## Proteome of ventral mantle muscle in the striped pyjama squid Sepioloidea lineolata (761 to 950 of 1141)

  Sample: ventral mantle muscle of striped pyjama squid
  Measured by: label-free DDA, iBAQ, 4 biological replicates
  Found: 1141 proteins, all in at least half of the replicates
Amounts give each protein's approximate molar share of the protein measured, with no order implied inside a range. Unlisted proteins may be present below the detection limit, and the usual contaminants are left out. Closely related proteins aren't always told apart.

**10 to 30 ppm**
m.10266; T-complex protein 1 subunit alpha (m.12360); Glycine--tRNA ligase (m.13119); Carboxypeptidase E (m.14926); Kinesin-like protein KIF11 {ECO:0000250 (m.15252); Dual specificity mitogen-activated protein kinase kinase 6 (m.16590); Diphosphomevalonate decarboxylase (m.16951); S-methyl-5'-thioadenosine phosphorylase {ECO:0000255 (m.17373); Twitchin {ECO:0000303 (m.17534); Protein disulfide-isomerase A6 (m.19558); 60S ribosomal protein L32 (m.21861); Nucleolin (m.23342); Actin-related protein 2/3 complex subunit 4 (m.24743); m.24748; Myosin light chain kinase, smooth muscle (m.24952); Cytospin-A (m.26341); Ornithine carbamoyltransferase, mitochondrial (m.26573); Inter-alpha-trypsin inhibitor heavy chain H3 (m.27322); Failed axon connections homolog (m.29240); Cytosolic 10-formyltetrahydrofolate dehydrogenase (m.29921); Heterogeneous nuclear ribonucleoprotein H2 (m.30084); Fructose-bisphosphate aldolase (m.30916); 40S ribosomal protein S17 (m.34448); Protein-glutamine gamma-glutamyltransferase K (m.35295); Mitogen-activated protein kinase 14 (m.35426); Acyl-coenzyme A thioesterase 9, mitochondrial (m.3890); T-complex protein 1 subunit zeta (m.39159); 60S ribosomal protein L3 (m.40179).
Tripartite motif-containing protein 45 (m.40629); Serine/threonine-protein phosphatase 2A 56 kDa regulatory subunit alpha isoform (m.42014); Trifunctional enzyme subunit alpha, mitochondrial (m.42811); Basic leucine zipper and W2 domain-containing protein 1 (m.45688); Arginine--tRNA ligase, cytoplasmic (m.46481); Clathrin heavy chain 1 (m.47277); m.50505; Phosphorylase b kinase regulatory subunit beta (m.53868); Pyruvate carboxylase 1 (m.55743); Proteasome subunit beta type-6 (m.5830); Calmodulin (m.61027); Proline dehydrogenase 1, mitochondrial (m.61175); Calpain-5 (m.61864); C-1-tetrahydrofolate synthase, cytoplasmic (m.62013); TRINITY_DN54951_c0_g1_i1_frame_1_orf_1.

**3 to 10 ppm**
26S protease regulatory subunit 10B (m.10063); CD109 antigen (m.10439); COP9 signalosome complex subunit 4 (m.10667); 26S protease regulatory subunit 8 (m.11423); Heterogeneous nuclear ribonucleoprotein Q (m.11574); Dipeptidase 1 (m.11669); Actin-related protein 2 (m.14469); Arachidonate 5-lipoxygenase (m.1504); ADP-ribose pyrophosphatase, mitochondrial (m.15243); Small nuclear ribonucleoprotein-associated protein B' (m.15790); Glutathione reductase, mitochondrial (m.16210); ATP-dependent RNA helicase DDX19A (m.16702); Annexin A4 (m.16874); Laminin subunit beta-1 (m.1730); GDP-mannose 4,6 dehydratase (m.17752); Serine/threonine-protein phosphatase PP2A (m.18058); Dihydrolipoyllysine-residue acetyltransferase component of pyruvate dehydrogenase complex, mitochondrial (m.18106); Nicotinamide phosphoribosyltransferase (m.18244); 60S ribosomal protein L27 (m.18293); Programmed cell death 6-interacting protein (m.18310); 60S ribosomal protein L11 (m.18387); m.1866.
Opioid growth factor receptor-like protein 1 (m.18681); Protein arginine N-methyltransferase 1 (m.18762); Medium-chain specific acyl-CoA dehydrogenase, mitochondrial (m.18937); m.19217; Septin-7 (m.19655); Ectonucleoside triphosphate diphosphohydrolase 8 (m.20240); m.20318; Proteasome subunit beta type-5 (m.20452); Glucosamine-6-phosphate isomerase 2 (m.20870); Importin subunit beta-1 (m.20981); RNA-binding protein Nova-1 (m.21051); UDP-glucose 4-epimerase {ECO:0000250 (m.21606); Alpha-parvin (m.21898); 3-hydroxyisobutyrate dehydrogenase, mitochondrial (m.21945); Very long-chain specific acyl-CoA dehydrogenase, mitochondrial (m.22136); Uroporphyrinogen-III synthase (m.22449); Adenylyl cyclase-associated protein 1 (m.22603); 26S proteasome non-ATPase regulatory subunit 13 (m.22886); Kunitz-type serine protease inhibitor Vur-KIn (m.23177); Prohibitin (m.23318); Spliceosome RNA helicase Ddx39b (m.23332); Succinate dehydrogenase (m.23381).
ER membrane protein complex subunit 1 (m.24139); 40S ribosomal protein S16 (m.24324); Chloride intracellular channel protein 5 (m.24369); NADH dehydrogenase (m.24423); Ubiquitin carboxyl-terminal hydrolase isozyme L5 (m.24750); Stress-70 protein, mitochondrial (m.25230); Proteasome subunit alpha type-6 (m.25860); Insulin-like growth factor-binding protein complex acid labile subunit (m.25890); Protein SEC13 homolog (m.26398); Isocitrate dehydrogenase (m.26489); 6-phosphofructo-2-kinase/fructose-2,6-bisphosphatase 3 (m.26619); Heterogeneous nuclear ribonucleoprotein A2 homolog 1 (m.27143); m.27156; Neutral and basic amino acid transport protein rBAT (m.27224); Cytoplasmic dynein 1 light intermediate chain 2 (m.27239); Kinesin heavy chain (m.27479); T-complex protein 1 subunit delta (m.28068); Transcriptional activator protein Pur-beta (m.28315); Sarcoplasmic calcium-binding proteins I, III, and IV (m.28450); Beta-lactamase domain-containing protein 2 (m.28851); Arginine kinase (m.28864); Fatty acid-binding protein, liver (m.29560).
SH3 domain-binding glutamic acid-rich protein homolog (m.30957); Peptidyl-alpha-hydroxyglycine alpha-amidating lyase 2 (m.30992); Uncharacterized protein C05D11.1 (m.31435); Calcium-binding protein 39 (m.31468); Proteasome subunit alpha type-3 (m.31487); Voltage-dependent L-type calcium channel subunit beta-2 (m.31995); Sorbin and SH3 domain-containing protein 1 (m.32151); Probable aminopeptidase NPEPL1 (m.32272); m.32950; Acylamino-acid-releasing enzyme (m.33025); 26S protease regulatory subunit 7 (m.33341); MICOS complex subunit Mic19 (m.33375); Perilipin-2 (m.33396); Ribonuclease UK114 (m.33410); Heat shock 70 kDa protein 4 (m.33798); Basigin (m.34145); Protein scribble homolog (m.34155); T-complex protein 1 subunit gamma (m.34249); C2 domain-containing protein 2-like (m.34399); Multifunctional protein ADE2 (m.34492); ES1 protein homolog, mitochondrial (m.35239); Erlin-2 {ECO:0000250 (m.35539).
Probable isocitrate dehydrogenase (m.36119); Acidic mammalian chitinase (m.36549); Glutamine--tRNA ligase (m.36609); Pyrroline-5-carboxylate reductase 3 (m.36846); Alpha-2-macroglobulin (m.37810); Cytoplasmic dynein 1 heavy chain 1 (m.37857); Nucleolysin TIAR (m.37873); DnaJ homolog subfamily A member 1 (m.38967); m.38992; Echinoderm microtubule-associated protein-like 1 (m.40156); Uncharacterized oxidoreductase At1g06690, chloroplastic (m.40350); Trans-1,2-dihydrobenzene-1,2-diol dehydrogenase (m.4052); Aminoacylase-1B (m.40668); Riboflavin kinase (m.41378); MAM and LDL-receptor class A domain-containing protein 1 (m.41853); m.42330; Lethal(2) giant larvae protein homolog 2 (m.42681); Persulfide dioxygenase ETHE1, mitochondrial (m.42903); Methylglutaconyl-CoA hydratase, mitochondrial (m.42915); Protein wos2 (m.42929); Dystrophin (m.43041); m.43142.
Double-stranded RNA-specific editase 1 (m.43209); N-acetylated-alpha-linked acidic dipeptidase 2 (m.43425); Protein casc4 (m.439); Splicing factor 3A subunit 1 (m.44102); Bleomycin hydrolase (m.44590); Adenosine kinase (m.44875); Adenylosuccinate synthetase isozyme 1 {ECO:0000255 (m.44921); Death-associated protein kinase 1 (m.44994); High mobility group-T protein (m.45102); Cdc42 homolog (m.45198); Methylmalonic aciduria and homocystinuria type C protein homolog (m.46204); 40S ribosomal protein S25 (m.47131); Clathrin heavy chain 1 (m.47280); Myosin heavy chain, striated muscle (m.47351); Saccharopine dehydrogenase-like oxidoreductase (m.48372); L-xylulose reductase (m.48463); Interferon-induced GTP-binding protein MxA (m.49075); m.49418; m.50229; Neurotrypsin (m.50390); Cytochrome c oxidase subunit 6B (m.5261); Actin-5C (m.5279).
Cytoplasmic dynein 1 heavy chain 1 (m.52940); m.53358; ATP synthase subunit delta, mitochondrial (m.5597); NADH dehydrogenase (m.58254); Ribokinase (m.59370); NADH dehydrogenase (m.61915); Eukaryotic translation initiation factor 3 subunit H {ECO:0000255 (m.6566); Opioid growth factor receptor-like protein 1 (m.7243); Lactoylglutathione lyase (m.7304); Non-syndromic hearing impairment protein 5 (m.7464); 26S proteasome non-ATPase regulatory subunit 8 (m.7684); Moesin (m.7697); m.7820; Dolichyl-diphosphooligosaccharide--protein glycosyltransferase subunit 2 (m.8827); Coatomer subunit delta (m.9196).